== Proteins in immunodepleted blood plasma from healthy human adults ==

Blood plasma from healthy adults served as controls in a colorectal cancer biomarker study. Before analysis, the 14 most abundant plasma proteins were removed with an antibody-based depletion column to reach less abundant proteins. The proteins included albumin, immunoglobulins, transferrin, haptoglobin, fibrinogen, apolipoprotein A-I, alpha-1-antitrypsin and alpha-2-macroglobulin.

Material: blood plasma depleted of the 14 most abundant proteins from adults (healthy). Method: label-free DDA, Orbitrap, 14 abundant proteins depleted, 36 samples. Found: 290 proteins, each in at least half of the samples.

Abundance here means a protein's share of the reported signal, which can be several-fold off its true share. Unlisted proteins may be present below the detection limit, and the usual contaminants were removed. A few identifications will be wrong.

1. ALB [P02768]: 27%
2. C3 [P01024]: 9.5%
3. HPX [P02790]: 4.3%
4. C4A [A0A0G2JPR0]: 4.2%
5. HP [P00738]: 4%
6. GC [P02774]: 3.7%
7. CFH [P08603]: 2.9%
8. APOB [P04114]: 2.8%
9. CP [P00450]: 2.6%
10. SERPINC1 [P01008]: 2.2%
11. AHSG [P02765]: 2%
12. KNG1 [P01042]: 2%
13. A1BG [P04217]: 1.9%
14. FN1 [P02751]: 1.7%
15. APOA4 [P06727]: 1.7%
16. F2 [P00734]: 1.7%
17. ITIH2 [P19823]: 1.6%
18. PLG [P00747]: 1.6%
19. TF [P02787]: 1.5%
20. APOH [P02749]: 1.2%
21. SERPINA3 [P01011]: 1.2%
22. ITIH1 [P19827]: 0.89%
23. GSN [P06396]: 0.87%
24. AFM [P43652]: 0.8%
25. HRG [P04196]: 0.78%
26. VTN [P04004]: 0.75%
27. AZGP1 [P25311]: 0.6%
28. RBP4 [Q5VY30]: 0.49%
29. AMBP [P02760]: 0.47%
30. IGHA1 [P01876]: 0.47%
31. APOA1 [P02647]: 0.45%
32. C5 [P01031]: 0.45%
33. A2M [P01023]: 0.4%
34. SERPING1 [P05155]: 0.39%
35. HBB [P68871]: 0.38%
36. KLKB1 [P03952]: 0.37%
37. C6 [P13671]: 0.37%
38. SERPINF2 [P08697]: 0.33%
39. CFI [P05156]: 0.32%
40. C7 [P10643]: 0.31%
41. IGHM [P01871]: 0.31%
42. F12 [P00748]: 0.3%
43. C1S [P09871]: 0.3%
44. C1R [B4DPQ0]: 0.29%
45. APOE [P02649]: 0.29%
46. AGT [P01019]: 0.29%
47. PGLYRP2 [Q96PD5]: 0.27%
48. C4BPA [P04003]: 0.27%
49. C8A [P07357]: 0.25%
50. LRG1 [P02750]: 0.24%
51. APCS [P02743]: 0.22%
52. IGHG3 [P01860]: 0.22%
53. IGLC3 [P0DOY3]: 0.22%
54. SERPINF1 [P36955]: 0.21%
55. C9 [P02748]: 0.21%
56. SERPIND1 [P05546]: 0.19%
57. LUM [P51884]: 0.18%
58. CLU [P10909]: 0.18%
59. HBA1 [P69905]: 0.18%
60. KIF15 [Q9NS87]: 0.18%
61. ORM1 [P02763]: 0.16%
62. ITIH3 [Q06033]: 0.16%, seen in 35 of 36
63. IGFALS [P35858]: 0.14%
64. APOA2 [V9GYM3]: 0.14%
65. IGKC [P01834]: 0.12%
66. C1QB [A0A0A0MSV6]: 0.11%
67. C8B [P07358]: 0.11%
68. SERPINA6 [P08185]: 0.11%
69. SERPINA4 [P29622]: 0.098%
70. TTR [P02766]: 0.095%
71. APOC3 [P02656]: 0.093%
72. PROS1 [P07225]: 0.093%
73. C8G [P07360]: 0.092%
74. VWF [P04275]: 0.088%
75. FCN3 [O75636]: 0.084%
76. CPN2 [P22792]: 0.082%
77. F13B [P05160]: 0.08%
78. SERPINA7 [P05543]: 0.079%
79. ECM1 [Q16610]: 0.076%
80. CLEC3B [E9PHK0]: 0.071%
81. C1QC [P02747]: 0.071%
82. C2 [P06681]: 0.07%
83. APOC2 [P02655]: 0.069%
84. C4B_2 [A0A0G2JL54]: 0.069%
85. ORM2 [P19652]: 0.068%
86. CD5L [O43866]: 0.068%
87. SERPINA1 [P01009]: 0.064%
88. FGA [P02671]: 0.061%
89. FBLN1 [P23142]: 0.051%
90. C4BPB [P20851]: 0.049%
91. CPB2 [Q96IY4]: 0.048%
92. CPN1 [P15169]: 0.048%
93. CFP [P27918]: 0.043%
94. ATRN [O75882]: 0.041%
95. F10 [P00742]: 0.039%
96. HABP2 [Q14520]: 0.036%
97. SAA2-SAA4 [A0A096LPE2]: 0.036%
98. F13A1 [P00488]: 0.033%
99. GPX3 [P22352]: 0.031%
100. HGFAC [D6RAR4]: 0.031%
101. C1RL [Q9NZP8]: 0.031%
102. CFHR1 [Q03591]: 0.031%
103. F5 [P12259]: 0.031%
104. MST1 [P26927]: 0.03%
105. ACTA1 [P68133]: 0.029%
106. IGLL5 [A0A0B4J231]: 0.028%
107. THBS1 [P07996]: 0.028%
108. TBC1D2 [Q9BYX2]: 0.028%, seen in 33 of 36
109. PPBP [P02775]: 0.027%
110. CNDP1 [Q96KN2]: 0.027%
111. MASP1 [P48740]: 0.026%
112. C1QA [P02745]: 0.022%
113. F9 [P00740]: 0.022%
114. BTD [P43251]: 0.021%
115. SERPINA5 [P05154]: 0.02%
116. IGHA2 [A0A0G2JMB2]: 0.02%
117. DEFA1 [P59665]: 0.02%
118. BCHE [P06276]: 0.02%
119. CFD [P00746]: 0.019%
120. GPLD1 [P80108]: 0.018%
121. APOM [O95445]: 0.018%
122. FETUB [Q9UGM5]: 0.018%
123. SELENOP [P49908]: 0.018%
124. MYH1 [P12882]: 0.017%
125. LPA [P08519]: 0.017%
126. PON1 [P27169]: 0.017%
127. HPR [P00739]: 0.016%
128. PROC [P04070]: 0.016%
129. LGALS3BP [Q08380]: 0.015%
130. B2M [P61769]: 0.015%
131. PF4 [P02776]: 0.014%
132. SHBG [I3L145]: 0.014%
133. IGFBP3 [A6XND1]: 0.014%
134. MBL2 [P11226]: 0.013%
135. FCGBP [Q9Y6R7]: 0.013%
136. PRG4 [Q92954]: 0.013%
137. SERPINA10 [G3V2W1]: 0.013%
138. ACTB [P60709]: 0.012%
139. IGHD [P01880]: 0.012%
140. JCHAIN [P01591]: 0.011%
141. F11 [P03951]: 0.011%
142. CFHR2 [P36980]: 0.01%
143. CD14 [P08571]: 0.01%
144. PZP [P20742]: 0.01%, seen in 35 of 36
145. PROZ [P22891]: 0.01%
146. CST3 [P01034]: 0.01%
147. FGB [P02675]: 0.0094%
148. APOD [P05090]: 0.0094%
149. CD44 [H0YCV9]: 0.0091%, seen in 35 of 36
150. SELL [P14151]: 0.009%
151. S100A9 [P06702]: 0.0089%
152. PI16 [Q6UXB8]: 0.0079%
153. LTF [E7EQB2]: 0.0075%
154. MASP2 [O00187]: 0.0073%, seen in 35 of 36
155. APOL1 [O14791]: 0.0071%
156. IGKV2D-28 [A0A5H1ZRS2]: 0.0067%
157. IGF2 [P01344]: 0.0066%
158. FLNA [P21333]: 0.0055%
159. SAA1 [P0DJI8]: 0.005%, seen in 35 of 36
160. QSOX1 [O00391]: 0.0049%
161. LBP [P18428]: 0.0047%
162. DBH [P09172]: 0.0047%
163. CRISP3 [J3KPA1]: 0.0046%, seen in 35 of 36
164. COMP [P49747]: 0.0045%
165. CRTAC1 [Q9NQ79]: 0.0044%
166. IGKV3-20 [P01619]: 0.0043%, seen in 35 of 36
167. VASN [Q6EMK4]: 0.0042%
168. GP1BA [A0A0C4DGZ8]: 0.0041%
169. LCP1 [P13796]: 0.004%
170. CDH5 [P33151]: 0.0039%
171. LCAT [P04180]: 0.0039%
172. IGHG1 [P01857]: 0.0038%
173. FCGR3A [P08637]: 0.0038%
174. MCAM [P43121]: 0.0037%
175. FGG [C9JEU5]: 0.0036%
176. CRP [P02741]: 0.0034%
177. TMSB4X [P62328]: 0.0033%, seen in 35 of 36
178. DSP [P15924]: 0.0031%
179. ADIPOQ [Q15848]: 0.003%, seen in 28 of 36
180. TPM4 [A0A2R8Y5V9]: 0.0027%, seen in 35 of 36
181. TGFBI [Q15582]: 0.0026%, seen in 35 of 36
182. JUP [P14923]: 0.0026%
183. ICOSLG [O75144]: 0.0025%, seen in 35 of 36
184. IGKV4-1 [P06312]: 0.0024%
185. IGKV3D-11 [A0A0A0MRZ8]: 0.0024%, seen in 35 of 36
186. IGHV3-72 [A0A4W8ZXM2]: 0.0024%, seen in 35 of 36
187. CA1 [P00915]: 0.0023%, seen in 35 of 36
188. ITIH4 [B7ZKJ8]: 0.0023%, seen in 31 of 36
189. EFEMP1 [Q12805]: 0.0022%, seen in 34 of 36
190. S100A8 [P05109]: 0.0021%, seen in 35 of 36
191. PTGDS [P41222]: 0.0021%, seen in 35 of 36
192. TLN1 [Q9Y490]: 0.0021%
193. IGFBP6 [P24592]: 0.0018%, seen in 35 of 36
194. IGKV2-30 [P06310]: 0.0018%, seen in 35 of 36
195. APOC1 [P02654]: 0.0017%, seen in 32 of 36
196. CD163 [F5GZZ9]: 0.0017%, seen in 35 of 36
197. APOF [Q13790]: 0.0016%
198. PEPD [P12955]: 0.0016%
199. LYZ [A0A0B4J259]: 0.0016%, seen in 34 of 36
200. HSPA5 [P11021]: 0.0015%, seen in 35 of 36
201. APOC4 [P55056]: 0.0015%, seen in 34 of 36
202. HBD [P02042]: 0.0015%, seen in 35 of 36
203. F7 [P08709]: 0.0014%, seen in 35 of 36
204. SOD3 [P08294]: 0.0014%
205. ACTN1 [P12814]: 0.0013%
206. TIMP1 [P01033]: 0.0013%, seen in 29 of 36
207. PCOLCE [Q15113]: 0.0013%, seen in 34 of 36
208. MYH2 [Q9UKX2]: 0.0012%, seen in 31 of 36
209. MYH7 [P12883]: 0.0012%, seen in 35 of 36
210. CHL1 [O00533]: 0.0012%
211. TNXB [A0A140TA52]: 0.0012%
212. CDH13 [P55290]: 0.0012%, seen in 35 of 36
213. LDHB [P07195]: 0.0011%, seen in 33 of 36
214. FABP5 [Q01469]: 0.0011%, seen in 27 of 36
215. ICAM2 [J3QQX6]: 0.0011%, seen in 33 of 36
216. VNN1 [O95497]: 0.0011%, seen in 32 of 36
217. VCAM1 [P19320]: 0.001%
218. COLEC11 [Q9BWP8]: 0.001%, seen in 35 of 36
219. MAN1A1 [P33908]: 0.00099%, seen in 24 of 36
220. CTSD [A0A1B0GVD5]: 0.00087%, seen in 34 of 36
221. CALM2 [F8WBR5]: 0.00084%, seen in 29 of 36
222. GAPDH [E7EUT5]: 0.00079%, seen in 33 of 36
223. GGH [Q92820]: 0.00077%
224. PKM [B4DNK4]: 0.00077%, seen in 31 of 36
225. CTBS [Q01459]: 0.00076%, seen in 34 of 36
226. LYVE1 [Q9Y5Y7]: 0.00073%, seen in 25 of 36
227. NCAM1 [A0A087WTF6]: 0.00072%, seen in 32 of 36
228. CD93 [Q9NPY3]: 0.00068%, seen in 27 of 36
229. CA2 [P00918]: 0.00067%
230. PROCR [Q9UNN8]: 0.00063%, seen in 34 of 36
231. HSPG2 [P98160]: 0.0006%, seen in 27 of 36
232. BST1 [H0Y984]: 0.00059%, seen in 33 of 36
233. KRT87P [A6NCN2]: 0.00058%, seen in 33 of 36
234. RNASE1 [P07998]: 0.00056%, seen in 28 of 36
235. FCGR3B [A0A3B3ISU3]: 0.00056%, seen in 33 of 36
236. ALDOB [A0A3B3IS80]: 0.00053%, seen in 31 of 36
237. PLEK [P08567]: 0.00051%, seen in 33 of 36
238. IL1RAP [C9J1D9]: 0.0005%, seen in 29 of 36
239. IGFBP2 [P18065]: 0.00049%, seen in 29 of 36
240. PFN1 [P07737]: 0.00049%, seen in 29 of 36
241. IGHG2 [P01859]: 0.00049%, seen in 31 of 36
242. PPIA [P62937]: 0.00048%, seen in 27 of 36
243. HSPB1 [P04792]: 0.00047%, seen in 28 of 36
244. YWHAZ [P63104]: 0.00046%, seen in 29 of 36
245. PVR [A0A0A0MSA9]: 0.00044%, seen in 24 of 36
246. PCYOX1 [Q9UHG3]: 0.00044%, seen in 26 of 36
247. OAF [Q86UD1]: 0.00044%, seen in 32 of 36
248. MINPP1 [Q9UNW1]: 0.00042%, seen in 32 of 36
249. ANPEP [P15144]: 0.00041%, seen in 29 of 36
250. IGHV5-51 [A0A0C4DH38]: 0.00041%, seen in 32 of 36
251. CFHR5 [Q9BXR6]: 0.0004%, seen in 27 of 36
252. POF1B [Q8WVV4]: 0.0004%, seen in 20 of 36
253. PLTP [P55058]: 0.0004%
254. ALDOA [P04075]: 0.0004%, seen in 23 of 36
255. MPO [P05164]: 0.00037%, seen in 27 of 36
256. MYL11 [Q96A32]: 0.00035%, seen in 28 of 36
257. CAT [P04040]: 0.00034%, seen in 22 of 36
258. CNTN1 [Q12860]: 0.00033%, seen in 30 of 36
259. REG1A [P05451]: 0.00031%, seen in 25 of 36
260. ROBO4 [Q8WZ75]: 0.00029%, seen in 26 of 36
261. NRP1 [Q5T7F0]: 0.00029%, seen in 25 of 36
262. ACTN2 [P35609]: 0.00029%, seen in 23 of 36
263. MMP9 [P14780]: 0.00027%, seen in 30 of 36
264. TAGLN2 [X6RJP6]: 0.00026%, seen in 24 of 36
265. PCSK9 [A0A669KBG0]: 0.00026%, seen in 23 of 36
266. ICAM1 [P05362]: 0.00025%, seen in 25 of 36
267. PTPRG [P23470]: 0.00023%, seen in 22 of 36
268. PKP1 [Q13835]: 0.00023%, seen in 22 of 36
269. THBS4 [P35443]: 0.00023%, seen in 22 of 36
270. ENO1 [A0A2R8Y6G6]: 0.00022%, seen in 22 of 36
271. FAM3C [Q92520]: 0.00022%, seen in 20 of 36
272. PRDX2 [P32119]: 0.00021%, seen in 26 of 36
273. SPARC [P09486]: 0.00021%, seen in 27 of 36
274. HSPA8 [E9PLF4]: 0.00021%, seen in 21 of 36
275. TTN [Q8WZ42]: 0.00021%, seen in 21 of 36
276. MYL1 [P05976]: 0.0002%, seen in 22 of 36
277. LCN2 [P80188]: 0.0002%, seen in 23 of 36
278. SOD2 [P04179]: 0.00019%, seen in 25 of 36
279. VCL [P18206]: 0.00016%, seen in 24 of 36
280. ACTG1 [P63261]: 0.00015%, seen in 23 of 36
281. CDH1 [A0A087WU43]: 0.00013%, seen in 25 of 36
282. TPI1 [P60174]: 0.0001%, seen in 20 of 36
283. LAMP1 [P11279]: 0.000094%, seen in 21 of 36
284. ANXA2 [P07355]: 0.000092%, seen in 19 of 36
285. MYH9 [P35579]: 0.000092%, seen in 18 of 36
286. COL6A3 [P12111]: 0.000089%, seen in 26 of 36
287. PDIA3 [P30101]: 0.000087%, seen in 24 of 36
288. TUBB1 [Q9H4B7]: 0.000076%, seen in 22 of 36
289. C4B [A0A140TA29]: 0.000062%, seen in 19 of 36
290. S100A14 [Q9HCY8]: 0.000055%, seen in 24 of 36

Albumin, haptoglobin, transferrin and other depletion targets are still among the top-ranked proteins, so their removal was incomplete. Most of the remaining top proteins are liver-made plasma proteins: complement components (C3, C4A, factor H), coagulation factors, protease inhibitors and apolipoproteins. Hemoglobin beta is a trace of red blood cells.